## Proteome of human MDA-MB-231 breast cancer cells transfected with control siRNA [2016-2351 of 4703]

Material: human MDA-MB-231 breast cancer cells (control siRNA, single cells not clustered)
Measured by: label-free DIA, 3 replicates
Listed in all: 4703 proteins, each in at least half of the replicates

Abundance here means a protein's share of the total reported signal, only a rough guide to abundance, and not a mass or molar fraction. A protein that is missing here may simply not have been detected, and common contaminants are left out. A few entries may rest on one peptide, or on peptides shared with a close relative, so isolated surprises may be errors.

GLRX5: 61 ppm; IMP4: 61 ppm; ALG5: 61 ppm; LUC7L: 61 ppm; EIF2AK2: 61 ppm; DNAJC7: 61 ppm; RBM5: 61 ppm; POLE3: 61 ppm; NIP7: 61 ppm; MRPS21: 61 ppm; ITM2B: 61 ppm; AP3D1: 61 ppm; SENP3: 61 ppm; MT-ND2: 61 ppm; ATP6V1C1: 61 ppm; MRPL49: 61 ppm; GMFB: 61 ppm; ATP2C1: 61 ppm; FAM98A: 61 ppm; POLDIP3: 61 ppm; TERF2IP: 60 ppm; BTAF1: 60 ppm; FIS1: 60 ppm; SCAMP2: 60 ppm.
GLOD4: 60 ppm; IPO9: 60 ppm; GPAM: 60 ppm, found in 2 of 3; PCBP3: 60 ppm; SH3KBP1: 60 ppm; SEPTIN11: 60 ppm; MRPL32: 60 ppm; TACO1: 60 ppm; RPP30: 60 ppm; EMC4: 60 ppm; SUN2: 60 ppm; STXBP3: 60 ppm; CDIPT: 60 ppm; STUB1: 60 ppm; RPS6KA4: 60 ppm; ZNF185: 60 ppm; RPS27L: 60 ppm; MT-ND1: 60 ppm; DYNC1I2: 60 ppm; MRPS17: 60 ppm; UQCC2: 59 ppm; LPCAT3: 59 ppm; WDR5: 59 ppm; STX18: 59 ppm.
ZW10: 59 ppm; LAMC1: 59 ppm; DNAJB12: 59 ppm; DNAJB6: 59 ppm; HAT1: 59 ppm; TMEM214: 59 ppm; TMED1: 59 ppm; WDHD1: 59 ppm; CPSF1: 59 ppm; EXOSC6: 59 ppm; ITCH: 59 ppm; STARD3NL: 59 ppm; BTF3L4: 59 ppm; MRPS15: 59 ppm; YRDC: 59 ppm; DCTN1: 59 ppm; SF3B4: 59 ppm; MRPL54: 59 ppm; ENY2: 58 ppm; MRPL41: 58 ppm; CD58: 58 ppm; NFS1: 58 ppm; ZNF326: 58 ppm; NAA50: 58 ppm.
FNDC3B: 58 ppm; PSMD4: 58 ppm; CEBPB: 58 ppm; NDFIP1: 58 ppm; SPRY4: 58 ppm; COA3: 58 ppm; MRPL10: 58 ppm; PSAT1: 58 ppm; JPT2: 58 ppm; EPDR1: 58 ppm; RFTN1: 58 ppm; PPIC: 58 ppm; GBE1: 58 ppm; ANLN: 58 ppm; OPA3: 58 ppm; SLC35A4: 58 ppm; PGK2: 58 ppm; KDM2A: 57 ppm; MRPL22: 57 ppm; TMOD3: 57 ppm; JPT1: 57 ppm; SAMHD1: 57 ppm; SPCS1: 57 ppm; TTLL12: 57 ppm.
NOP14: 57 ppm; WDR12: 57 ppm; RBM15: 57 ppm; LSM12: 57 ppm; TOR1AIP2: 57 ppm; MCCC2: 57 ppm; CDK5RAP3: 57 ppm; MAP2K2: 57 ppm; DPF2: 57 ppm; SLC6A6: 57 ppm; NPM3: 56 ppm; SEC13: 56 ppm; TBL1XR1: 56 ppm; SLK: 56 ppm; SORD: 56 ppm; RNPEP: 56 ppm; EIF1AX: 56 ppm; ECHDC1: 56 ppm; EHD3: 56 ppm; HNRNPH2: 56 ppm; RAD23A: 56 ppm; PRPF31: 56 ppm; RAB9A: 56 ppm; NIPSNAP2: 56 ppm.
B4GALT1: 56 ppm; PBRM1: 56 ppm; SUPT5H: 56 ppm; APOBEC3B: 56 ppm; DDRGK1: 56 ppm; MMS19: 56 ppm; GNPDA1: 56 ppm; GOLGA3: 56 ppm; SMARCA1: 56 ppm; PLK1: 56 ppm; SH3GLB1: 56 ppm; UROD: 56 ppm; NUFIP2: 56 ppm; AP2A2: 56 ppm; HEG1: 55 ppm; UBE2C: 55 ppm; MFN2: 55 ppm; F3: 55 ppm; PCNP: 55 ppm; G3BP2: 55 ppm; CLN6: 55 ppm; PWP2: 55 ppm; EXOSC7: 55 ppm; HTRA2: 55 ppm.
MESD: 55 ppm; MAK16: 55 ppm; STRN: 55 ppm; LYRM7: 55 ppm; CYP1B1: 55 ppm; RIC8A: 55 ppm; RHOC: 55 ppm; EMC2: 55 ppm; FAF1: 55 ppm; MTX1: 55 ppm; CFAP20: 55 ppm; GNL2: 55 ppm; CNOT1: 55 ppm; PDLIM4: 55 ppm; GATD3B: 55 ppm; BACC1: 55 ppm; WDR46: 55 ppm; S100A13: 55 ppm; WFS1: 54 ppm; MOV10: 54 ppm; STXBP1: 54 ppm; MICAL2: 54 ppm; PRKCD: 54 ppm; ZCCHC8: 54 ppm.
SH3GL1: 54 ppm; CMAS: 54 ppm; COPS6: 54 ppm; LEMD3: 54 ppm; TST: 54 ppm; RAB11FIP1: 54 ppm; YY1: 54 ppm; MT-CYB: 54 ppm; DIAPH1: 54 ppm; KPNA4: 54 ppm; S100A16: 54 ppm; NUP188: 54 ppm; TCEA1: 54 ppm; RAB4B: 54 ppm; RRP1B: 54 ppm; MPST: 54 ppm; NME6: 54 ppm; NASP: 54 ppm; CHTOP: 54 ppm; RNMT: 54 ppm; MRPS31: 53 ppm; SPTLC1: 53 ppm; SAP18: 53 ppm; SPRYD4: 53 ppm.
ADAM9: 53 ppm; ABI1: 53 ppm; PPP1CB: 53 ppm; CLDND1: 53 ppm; PSMB8: 53 ppm; POLD1: 53 ppm; LAMTOR4: 53 ppm; MMTAG2: 53 ppm; UTP20: 53 ppm; CTPS1: 53 ppm; ATP6V0A1: 53 ppm; MLPH: 53 ppm; DHX37: 53 ppm; BCAT1: 53 ppm; ERBIN: 53 ppm; CDK9: 53 ppm; PCK2: 53 ppm; GRHPR: 53 ppm; ACBD3: 53 ppm; RSF1: 53 ppm; GSTZ1: 53 ppm; PNO1: 53 ppm; UBR5: 52 ppm; NCAPG: 52 ppm.
SCRIB: 52 ppm; SAP30BP: 52 ppm; RAB3GAP1: 52 ppm; DCXR: 52 ppm; EXOSC3: 52 ppm; CFL2: 52 ppm; NUP214: 52 ppm; SLC12A2: 52 ppm; ATP6V0C: 52 ppm; KIFC1: 52 ppm; TSG101: 52 ppm; STON2: 52 ppm; GADD45GIP1: 52 ppm; MYO1A: 52 ppm; YTHDF3: 52 ppm; IDH1: 52 ppm; PPP4C: 52 ppm; HDGFL2: 52 ppm; HERC5: 52 ppm; UQCC1: 52 ppm; CDC23: 52 ppm; ATL2: 52 ppm; NT5DC3: 52 ppm; TP53BP1: 52 ppm.
AHCTF1: 52 ppm; PHC2: 52 ppm; MTFP1: 52 ppm; GDI1: 51 ppm; GHITM: 51 ppm; C9JQL5 (Putative dispanin subfamily A member 2d): 51 ppm; IMPDH1: 51 ppm; POLR2E: 51 ppm; CSTF1: 51 ppm; CDK5RAP1: 51 ppm; CORO2A: 51 ppm; SFN: 51 ppm; GGCX: 51 ppm; POLR1C: 51 ppm; ATP6V1A: 51 ppm; ZC3H4: 51 ppm; OSBPL10: 51 ppm; FRG1: 51 ppm; ELAC2: 51 ppm; ADSL: 51 ppm; STX17: 51 ppm; HMG20A: 51 ppm; EMC9: 51 ppm; ABCB7: 51 ppm.
GOLGA7: 51 ppm; NUSAP1: 51 ppm; MIPEP: 51 ppm; NPC1: 51 ppm; COX7A2L: 51 ppm; CHD1: 51 ppm; PPP4R3A: 51 ppm; DNAJC10: 51 ppm; YIF1B: 51 ppm; DDX24: 51 ppm; HTATIP2: 50 ppm; TRIM26: 50 ppm; EIF2B2: 50 ppm; VBP1: 50 ppm; PLAU: 50 ppm; GOLGA2: 50 ppm; SLC2A3: 50 ppm; MFSD10: 50 ppm; MT-ND4: 50 ppm; NUP210: 50 ppm; FAM98B: 50 ppm; NEDD8: 50 ppm; UBE4A: 50 ppm; TTC38: 50 ppm.
FASTKD5: 50 ppm; LAMB1: 50 ppm; PHIP: 50 ppm; GOLM1: 50 ppm; GBP5: 50 ppm; CUL2: 50 ppm; SNX6: 50 ppm; KRI1: 50 ppm; FKBP11: 50 ppm; MCU: 50 ppm; CUL4B: 50 ppm; GCLM: 50 ppm; SKIC8: 50 ppm; PPIG: 50 ppm; ESF1: 50 ppm; NGDN: 50 ppm; NUP58: 50 ppm; MCMBP: 50 ppm; KCT2: 49 ppm; EPPK1: 49 ppm; TRIP10: 49 ppm; RALA: 49 ppm; MTX2: 49 ppm; LSM14B: 49 ppm.
GTPBP10: 49 ppm; ASNS: 49 ppm; NCF2: 49 ppm; SLC37A4: 49 ppm; ISY1: 49 ppm; TXLNA: 49 ppm; SKOR2: 49 ppm, found in 2 of 3; OTUB1: 49 ppm; CMTM7: 49 ppm; TNPO3: 49 ppm; C11orf68: 49 ppm; ALG3: 49 ppm; SEC24A: 49 ppm; LLPH: 49 ppm; LRRC8A: 49 ppm; CHMP3: 49 ppm; ESAM: 49 ppm; MAGED2: 49 ppm; BUD31: 49 ppm; DNAJC8: 49 ppm; NENF: 49 ppm; NIT2: 49 ppm; RAB5A: 49 ppm; UFSP2: 49 ppm.